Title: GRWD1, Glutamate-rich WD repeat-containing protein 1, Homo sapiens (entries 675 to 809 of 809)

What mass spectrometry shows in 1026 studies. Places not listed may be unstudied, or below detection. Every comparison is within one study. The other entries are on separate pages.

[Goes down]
• chronic heat stress 39 °C for 4 days vs 37 °C, Hsp90α knockout [human HEK293T cells]: 1.6-fold (n=3)
• MARCHF6 knockout vs non-targeting control [human HEK293T cells]: 1.3-fold (n=3)
• day 11 vs day 7 of culture [human hematopoietic stem cells cultured ex vivo]: 8.8-fold (n=4)
• miR-940 overexpression vs control pre-miR transfection [human HT-1080 fibrosarcoma cells]: 1.6-fold (n=4)
• day 7 vs day 0 of differentiation [human imBMEP-A immortalized bone marrow erythroid progenitor cells]: 10-fold (n=8)
• induced hepatocytes vs iPSCs, both control [induced hepatocytes differentiated from human iPSCs in culture vs human induced pluripotent stem cells]: 2.1-fold (n=5)
• Ngn2-induced neurons (18 days) vs hiPSCs [human hiPSC-derived Ngn2-induced neurons vs human hiPSCs]: 5.5-fold (n=2)
• day 1 vs day 0 of neuronal differentiation [H9 human embryonic stem cells differentiating into induced neurons by NGN2 induction]: 1.5-fold (n=2)
• day 2 vs day 0 of neuronal differentiation [H9 human embryonic stem cells differentiating into induced neurons by NGN2 induction]: 1.7-fold (n=2)
• day 4 vs day 0 of neuronal differentiation [H9 human embryonic stem cells differentiating into induced neurons by NGN2 induction]: 1.9-fold (n=2)
• day 6 vs day 0 of neuronal differentiation [H9 human embryonic stem cells differentiating into induced neurons by NGN2 induction]: 2.6-fold (n=2); this study has 3 more such comparisons
• 9 days of differentiation vs undifferentiated iPSCs [human iPSC-derived NGN2-induced glial-free excitatory neurons (igNeurons) differentiated from iPSCs]: 6.1-fold (n=3)
• day 40 neurons vs undifferentiated iPSCs [human iPSC-derived NGN2-induced glial-free excitatory neurons (igNeurons) differentiated from iPSCs]: 13-fold (n=3)
• day 7 of neuronal induction vs undifferentiated iPSCs [human iPSC-derived cells carrying doxycycline-inducible NGN2, cultured feeder-free]: 2.7-fold (n=3)
• day 14 of neuronal induction vs undifferentiated iPSCs [human iPSC-derived cells carrying doxycycline-inducible NGN2, cultured feeder-free]: 2.8-fold (n=3)
• day 60 vs day 5 of maturation, wild type [human iPSC-derived cardiomyocytes]: 6.7-fold (n=3)
• day 60 vs day 5 of maturation, cTnC D65A mutant [human iPSC-derived cardiomyocytes]: 12-fold (n=3)
• iPSC-derived endothelial cells (day 21) vs undifferentiated iPSCs [human iPSC-derived endothelial cells vs human induced pluripotent stem cells]: 2.1-fold (n=3)
• day 17 of differentiation vs day 0 [human induced pluripotent stem cells differentiated into keratinocytes in culture]: 2.2-fold (n=5)
• day 7 of neuronal differentiation vs undifferentiated iPSCs [human KOLF2.1J iPSCs differentiated into neurons in culture]: 2.7-fold (n=5)
• day 10 of neuronal differentiation vs undifferentiated iPSCs [human KOLF2.1J iPSCs differentiated into neurons in culture]: 3.7-fold (n=5)
• day 14 of neuronal differentiation vs undifferentiated iPSCs [human KOLF2.1J iPSCs differentiated into neurons in culture]: 4.1-fold (n=5)
• day 21 of neuronal differentiation vs undifferentiated iPSCs [human KOLF2.1J iPSCs differentiated into neurons in culture]: 3.9-fold (n=5)
• day 28 of neuronal differentiation vs undifferentiated iPSCs [human KOLF2.1J iPSCs differentiated into neurons in culture]: 3.5-fold (n=5)
• day 11 of differentiation vs day 0 iPSCs [human Ff-I01 iPSCs differentiated into hepatocyte-like cells in 2D culture]: 1.6-fold (n=3)
• day 13 of differentiation vs day 0 iPSCs [human Ff-I01 iPSCs differentiated into hepatocyte-like cells in 2D culture]: 2-fold (n=3)
• day 17 of differentiation vs day 0 iPSCs [human Ff-I01 iPSCs differentiated into hepatocyte-like cells in 2D culture]: 3.3-fold (n=2)
• day 21 of differentiation vs day 0 iPSCs [human Ff-I01 iPSCs differentiated into hepatocyte-like cells in 2D culture]: 3.1-fold (n=3)
• apical-out suspension culture vs Matrigel culture, both in differentiation medium for 6 days [human jejunal enteroids derived from adult stem cells]: 3-fold (n=4)
• PMA vs untreated, in SNORD127-inactivated cells [human K562 cells with SNORD127 gene inactivated]: 1.9-fold (n=3)
• PMA vs untreated, in SNORD98-inactivated cells [human K562 cells with SNORD98 gene inactivated]: 1.7-fold (n=4)
• PMA vs untreated, in SNORD91A-inactivated cells [human K562 cells with SNORD91A gene inactivated]: 2-fold (n=4)
• ATP6V1E1 knockdown vs non-targeting control [lysosomes isolated by Lyso-IP from human K562 CRISPRi cells (total lysosomal extract)]: 1.6-fold (n=3)
• differentiation day 3 (72 h) vs proliferating myoblasts (day -1) [immortalized human KM155C25 skeletal muscle satellite cells]: 1.5-fold (n=3)
• differentiation day 4 (96 h) vs proliferating myoblasts (day -1) [immortalized human KM155C25 skeletal muscle satellite cells]: 1.6-fold (n=3)
• LNCaP prostate cancer cells vs benign RWPE-1 cells, both in MEM [human LNCaP prostate cancer cells vs human RWPE-1 benign prostate epithelial cells]: 2.7-fold (n=3)
• 10 nM R1881 vs ethanol vehicle [human LNCaP cells grown in charcoal-stripped serum medium]: 2-fold (n=3)
• day 15 of differentiation vs day 0, wild type [human LUHMES cells differentiated towards neurons in culture]: 3.1-fold (n=3)
• palbociclib (7 days) vs DMSO, in serum-containing medium [human MDA-MB-231 breast cancer cells]: 2.5-fold (n=2)
• palbociclib (7 days) vs DMSO, serum-free medium for the last 24 h [human MDA-MB-231 breast cancer cells]: 1.9-fold (n=3)
• palbociclib (7 days) vs DMSO [serum-free culture medium of human MDA-MB-231 breast cancer cells]: 1.3-fold (n=3)
• radioresistant vs parental (radiosensitive) [human MDA-MB-231 triple-negative breast cancer cells]: 1.7-fold (n=3)
• 100 nM crenolanib vs DMSO control [extracellular vesicles secreted by human MOLM-14 acute myeloid leukemia cells]: 1.7-fold (n=3)
• 10 nM crenolanib plus 50 nM HPI-1 vs DMSO control [extracellular vesicles secreted by human MOLM-14 acute myeloid leukemia cells]: 1.9-fold (n=3)
• MEK inhibitor (72 h) vs DMSO [human high-grade serous ovarian cancer cells]: 1.5-fold (n=3)
• RMC-7977 (168 h) vs DMSO [human PANC-1 pancreatic cancer cells]: 1.5-fold (n=3)
• PC3 prostate cancer cells vs benign RWPE-1 cells, both in MEM [human PC3 prostate cancer cells vs human RWPE-1 benign prostate epithelial cells]: 1.7-fold (n=3)
• day 8 vs day 0 of neuronal induction, 2D culture [human ReNcell neural stem cells differentiated into neurons]: 1.6-fold (n=2)
• day 18 vs day 0 of neuronal induction, 2D culture [human ReNcell neural stem cells differentiated into neurons]: 2-fold (n=2)
• day 3 vs day 0 of neuronal induction, 3D culture [human ReNcell neural stem cells differentiated into neurons]: 1.8-fold (n=2)
• day 8 vs day 0 of neuronal induction, 3D culture [human ReNcell neural stem cells differentiated into neurons]: 1.9-fold (n=2)
• day 18 vs day 0 of neuronal induction, 3D culture [human ReNcell neural stem cells differentiated into neurons]: 2-fold (n=2)
• palbociclib 6 days vs 2 days [human RPE1 cells arrested in G1 with palbociclib]: 1.4-fold (n=3)
• retinoic acid (7 days) vs vehicle [human SH-SY5Y neuroblastoma cells]: quantified only in vehicle 7 d (n=3)
• differentiated vs undifferentiated, wild type [human SH-SY5Y neuroblastoma cells]: 1.9-fold (n=3)
• retinoic acid in 10% FBS for 6 days vs undifferentiated [human SH-SY5Y neuroblastoma cells]: 1.7-fold (n=3)
• retinoic acid in 3% FBS for 6 days vs undifferentiated [human SH-SY5Y neuroblastoma cells]: 1.6-fold (n=3)
• 2% DMSO vs N2B27 medium without DMSO [human naive pluripotent stem cells differentiated in 2D culture toward trophectoderm]: 1.6-fold
• aging vs control [human WI-38 fibroblast cells]: 2-fold

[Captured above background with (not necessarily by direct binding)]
• NCAP-GFP-His pull-down vs GFP-His alone, both untreated [anti-His pull-downs from human A549 lung carcinoma cells transfected with GFP-His-tagged constructs]: 2-fold (n=3)
• Nsp1 pull-down vs control pull-down [affinity purifications from human cells expressing SARS-CoV-2 Nsp1]: quantified only in Nsp1 (n=3)
• Sid bait pull-down vs resin without bait, untreated cells [Sid-bait resin pull-downs from human cultured cells]: 3.2-fold (n=3)
• Sid bait pull-down vs resin without bait, monensin-treated cells [Sid-bait resin pull-downs from human cultured cells]: 9.2-fold (n=3)
• biotin labeling vs no biotin, both after bafilomycin A1 pretreatment [streptavidin pull-downs from human cells expressing miniTurbo-OPTN-GFP]: 6.3-fold (n=4)
• BirA*-GR pull-down vs BirA* alone, both vehicle-treated [BioID streptavidin pull-downs of BirA*-GR from human Flp-In T-REx 293 cells vs streptavidin pull-downs of BirA* control from human Flp-In T-REx 293 cells]: 8.6-fold (n=2)
• FLAG-TurboID-UPF1 vs FLAG-TurboID alone, in SMG7 knockout cells with SMG5 knockdown [streptavidin pull-downs of biotinylated proteins from human Flp-In T-REx 293 cells expressing FLAG-TurboID constructs]: quantified only in UPF1 KO+SMG5 KD (n=3)
• ADAR1 p110 wild-type bait vs GFP control bait, interferon treated [tagged-bait pull-downs from human Flp-In T-REx 293 cells]: quantified only in p110 WT IFN (n=3)
• ADAR1 p150 wild-type bait vs GFP control bait, interferon treated [tagged-bait pull-downs from human Flp-In T-REx 293 cells]: quantified only in p150 WT IFN (n=3)
• anti-IGF2BP3 pull-down vs control IgG, DMSO vehicle [anti-IGF2BP3 or control IgG immunoprecipitates from human HCT116 cells]: 25-fold (n=3)
• anti-IGF2BP3 pull-down vs control IgG, tunicamycin [anti-IGF2BP3 or control IgG immunoprecipitates from human HCT116 cells]: 33-fold (n=3)
• wild-type Sec61b pull-down vs control pull-down [Sec61b pull-downs from human HEK293 cells]: quantified only in Sec61b WT (n=2)
• wild-type Sec61b pull-down with ER stress-inducing drug vs control pull-down [Sec61b pull-downs from human HEK293 cells]: quantified only in Sec61b WT + drug (n=2)
• ZCCHC4-GFP pull-down vs GFP alone [anti-GFP pull-downs from human HEK293 cells expressing ZCCHC4-GFP vs anti-GFP pull-downs from human HEK293 cells expressing GFP]: 4.2-fold (n=6)
• MafB-transfected anti-MafB pull-down vs control pull-down [anti-MafB immunoprecipitates from human HEK-293 cells]: quantified only in MafB (n=3)
• KAT6A wild-type pull-down vs GFP alone [anti-FLAG pull-downs from human HEK293 cells stably expressing FLAG-HA-tagged proteins]: quantified only in KAT6A wild-type (n=2)
• AMP-Rlig1 pull-down vs bead control, unstressed cells [pull-downs with recombinant AMP-Rlig1 from lysates of human HEK293 Rlig1-knockout cells vs pull-downs with beads alone from lysates of human HEK293 Rlig1-knockout cells]: 8.6-fold (n=3)
• K57A-Rlig1 pull-down vs bead control, unstressed cells [pull-downs with recombinant K57A-Rlig1 from lysates of human HEK293 Rlig1-knockout cells vs pull-downs with beads alone from lysates of human HEK293 Rlig1-knockout cells]: 4.6-fold (n=3)
• AMP-Rlig1 pull-down vs bead control, menadione-treated cells [pull-downs with recombinant AMP-Rlig1 from lysates of human HEK293 Rlig1-knockout cells vs pull-downs with beads alone from lysates of human HEK293 Rlig1-knockout cells]: 6.3-fold (n=3)
• K57A-Rlig1 pull-down vs bead control, menadione-treated cells [pull-downs with recombinant K57A-Rlig1 from lysates of human HEK293 Rlig1-knockout cells vs pull-downs with beads alone from lysates of human HEK293 Rlig1-knockout cells]: 2.9-fold (n=3)
• YAP1 antibody IP in parental cells vs YAP1 antibody IP in YAP1 knockout cells [endogenous immunopurifications from human HEK293A cells]: 2.6-fold (n=3)
• anti-CCT3 IP vs mock IgG IP, cytoplasmic fraction [pull-downs from the cytoplasmic fraction of DSP-crosslinked human HEK293-F cells]: quantified only in cytoplasm CCT3 (n=4)
• wild-type eGFP-FUS co-IP vs FLAG-eGFP control co-IP [anti-GFP co-IPs from human HEK293T cells expressing eGFP-tagged proteins]: 4.5-fold (n=3)
• P525L eGFP-FUS co-IP vs FLAG-eGFP control co-IP [anti-GFP co-IPs from human HEK293T cells expressing eGFP-tagged proteins]: 9.2-fold (n=3)
• 3xFLAG-RRP1B pull-down vs empty FLAG vector, with non-targeting siRNA [anti-FLAG pull-downs from human HEK293T cells]: quantified only in RRP1B siCTRL (n=3)
• ZBTB11-GFP pull-down vs GFP alone [anti-GFP chromatin pull-downs from human HEK293T cells with doxycycline-induced GFP-tagged protein]: quantified only in ZBTB11-GFP (n=2)
• ZBTB7A-GFP pull-down vs GFP alone [anti-GFP chromatin pull-downs from human HEK293T cells with doxycycline-induced GFP-tagged protein]: quantified only in ZBTB7A-GFP (n=2)
• GFP-TRIB2 pull-down vs GFP alone [anti-GFP pull-downs from human HEK293T cells transiently expressing GFP-fusion proteins]: 3.4-fold (n=3)
• Strep-Nsp8 (with Nsp7) pull-down vs mock-transfected control pull-down [Strep pull-downs from human HEK293T cells]: quantified only in Strep-Nsp8 with Nsp7 (n=3)
• CEP70 CC1-2 fragment pull-down vs RAF1 control pull-down [anti-FLAG pull-downs from human HEK293T cells transfected with N-terminal Strep-Flag-tagged constructs]: 6.2-fold (n=6)
• FLAG-SpCas9 wild type pull-down vs FLAG empty vector [anti-FLAG pull-downs from human HEK293T cells]: 12-fold (n=3)
• FLAG-SpCas9 EAAE mutant pull-down vs FLAG empty vector [anti-FLAG pull-downs from human HEK293T cells]: 8.7-fold (n=2)
• K1 anti-dsRNA antibody pull-down vs control, after RNase T1 treatment [anti-dsRNA antibody pull-downs from RNase T1-treated human HEK293T cell lysate]: 4.4-fold (n=4)
• RPL28-9xFLAG pull-down vs parental HEK293T pull-down [anti-FLAG pull-downs from human HEK293T cells]: 2.4-fold (n=4)
• HA-tagged IGF2BP2 pull-down vs empty-vector control pull-down, mock-infected [anti-HA pull-downs from human Huh7.5 hepatoma cells]: quantified only in IGF2BP2 mock (n=5)
• HA-tagged IGF2BP2 pull-down vs empty-vector control pull-down, Zika virus-infected [anti-HA pull-downs from human Huh7.5 hepatoma cells]: quantified only in IGF2BP2 ZIKV (n=5)
• TRIM24 pull-down vs IgG [RIME pull-downs from human MCF-7 cells]: quantified only in MCF-7 TRIM24 (n=4)
• His6-Max pull-down vs His6-GFP control pull-down [His6-tagged bait pull-downs on m-IMAC columns from human MCF-7 cell lysate]: 3.8-fold (n=3, technical repeats)
• V5-CT45 pull-down vs V5 alone [anti-V5 pull-downs from human OVCAR5 ovarian cancer cells]: 2.3-fold (n=3)
• Flag-VHL pull-down vs control pull-down [anti-FLAG pull-downs from human RCC4 cells]: 2.3-fold (n=3)
• CDK11 pull-down vs rabbit IgG, DMSO-treated cells [pull-downs from nuclear and chromatin lysates of human THP-1 cells]: quantified only in CDK11 DMSO (n=3)
• CDK11 pull-down vs rabbit IgG, OTS964-treated cells [pull-downs from nuclear and chromatin lysates of human THP-1 cells]: quantified only in CDK11 OTS964 (n=3)

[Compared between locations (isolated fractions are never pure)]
• embryonal carcinoma cells vs foreskin fibroblasts [Homo sapiens]: 2.1-fold higher (n=3)
• cancer-associated fibroblasts vs cancer cell lines [Homo sapiens]: 2.1-fold lower (n=3)
• membrane/organelle fraction vs cytosol, resting cells [Homo sapiens CD4+ T cells]: 1.8-fold lower (n=3)
• nucleus vs cytoplasm in mock-infected cells [Homo sapiens cultured cells]: 5.7-fold higher (n=4)
• cultured fibroblasts vs cultured keratinocytes [Homo sapiens]: 2.4-fold higher (n=5)
• supermeres vs extracellular vesicle pellet, 2D culture [conditioned medium of human DiFi colorectal cancer cells]: 9.6-fold lower (n=3)
• embryonic stem cells vs foreskin fibroblasts [Homo sapiens]: 1.9-fold higher (n=3)
• fibroblasts vs iPSCs [Homo sapiens]: 1.5-fold lower (n=3)
• foreskin fibroblasts vs HS980 embryonic stem cells [Homo sapiens]: 1.4-fold lower (n=3)
• microsomes vs cell lysate [human HEK293T cells expressing cleavable epitope-tagged REEP5]: 3.1-fold higher (n=3)
• microsomes vs cell lysate [human HEK293T cells expressing cleavable epitope-tagged SEC61b]: 3.6-fold higher (n=3)
• HLE cells vs PH5CH hepatocytes [Homo sapiens]: 1.6-fold higher (n=3)
• HT-29 cells vs iPSCs [Homo sapiens]: 1.5-fold higher (n=3)
• Huh-7 Lunet hepatoma cells vs HEK293 cells [Homo sapiens]: 1.7-fold lower (n=4)
• HUVECs vs iPSCs [Homo sapiens]: 2-fold lower (n=3)
• hiPS cells vs HEK293 cells, both carrying inducible KRAB-dCas9 [Homo sapiens]: 1.8-fold lower (n=3)
• KURAMOCHI vs NIHOVCAR3 cells [Homo sapiens]: 1.8-fold higher (n=6)
• KURAMOCHI vs CAOV3 cells [Homo sapiens]: 2.7-fold higher (n=6)
• MoVes vs small EVs [extracellular vesicles from human MDA-MB-231 breast cancer cells]: 3.8-fold lower (n=3)
• nucleus vs whole cell input [human neural stem cells]: 1.6-fold higher (n=4)
• nucleus vs cytosol [human neural stem cells]: 1.6-fold higher (n=4)
• RKO cells vs iPSCs [Homo sapiens]: 1.4-fold higher (n=3)

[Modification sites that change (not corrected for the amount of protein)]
• S119 phosphorylation (Q9BQ67): LB-100 (4 µM, 12 h) vs untreated [human SW-480 colorectal adenocarcinoma cells]: 1.6-fold lower (n=4)
• S344 phosphorylation (Q9BQ67): MRTX1257 (72 h) vs DMSO [human NCI-H358 lung cancer cells]: 1.9-fold lower (n=4)
• S344 phosphorylation (Q9BQ67): USP7 inhibitor (4 h) vs untreated [human retinal pigment epithelial cells]: 1.6-fold higher (n=2)
• S344 phosphorylation (Q9BQ67): DYRK1B-SFB overexpression (doxycycline, 36 h) vs DYRK1B control line [human RPE1 epithelial cells]: 1.6-fold higher (n=2)
• T10 phosphorylation (Q9BQ67): 10% serum (10 min) vs untreated [human BT-474 cells]: 5.3-fold higher (n=4)
• T10 phosphorylation (Q9BQ67): 10% serum (10 min) vs untreated [human cardiac myocytes (HCM) in culture]: 3.3-fold higher (n=4)
• T10 phosphorylation (Q9BQ67): 10% serum (10 min) vs untreated [human DLD-1 cells]: 3.2-fold higher (n=4)
• T10 phosphorylation (Q9BQ67): 10% serum (10 min) vs untreated [human HaCaT cells]: 6.6-fold higher (n=4)
• T10 phosphorylation (Q9BQ67): 10% serum (10 min) vs untreated [human HepG2 cells]: 2.6-fold higher (n=4)
• T10 phosphorylation (Q9BQ67): 10% serum (10 min) vs untreated [human MIA PaCa-2 cells]: 2.4-fold higher (n=4)
• T10 phosphorylation (Q9BQ67): 10% serum (10 min) vs untreated [human ML-1 cells]: 4.1-fold higher (n=4)
• T10 phosphorylation (Q9BQ67): 2 µM rosiglitazone vs solvent control [differentiated human SGBS adipocytes at day 12]: 1.6-fold higher (n=4)